Title: MS4A10 Membrane-spanning 4-domains subfamily A member 10 in Homo sapiens

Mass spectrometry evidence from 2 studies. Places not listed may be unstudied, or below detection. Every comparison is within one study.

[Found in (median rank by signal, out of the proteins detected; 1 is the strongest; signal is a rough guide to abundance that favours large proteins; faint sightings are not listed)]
  jejunal enterocytes	rank 2500 of 6200 (1 study)
  jejunal mucosa	rank 3300 of 6400 (1 study)
  high-grade glioma	rank 3000 of 4600 (1 study)